# ydgF (Uncharacterized transporter YdgF), Bacillus subtilis

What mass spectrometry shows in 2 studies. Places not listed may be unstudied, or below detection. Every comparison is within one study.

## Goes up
* pellicle biofilm of Bacillus subtilis NCIB 3610 | 20 h vs 8 h of biofilm growth | 1.5-fold (n=3)

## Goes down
* Bacillus subtilis PY79 cells with clean deletion of rsbRA-rsbS and all other stressosome components vs Bacillus subtilis PY79 wild-type cells | stressosome component deletion vs wild type, untreated | quantified only in WT untreated (n=3)
* Bacillus subtilis PY79 cells with stop codons in rsbRA and rsbS and deletion of other stressosome components vs Bacillus subtilis PY79 wild-type cells | rsbRA and rsbS stop codons with other stressosome component deletions vs wild type, untreated | quantified only in WT untreated (n=3)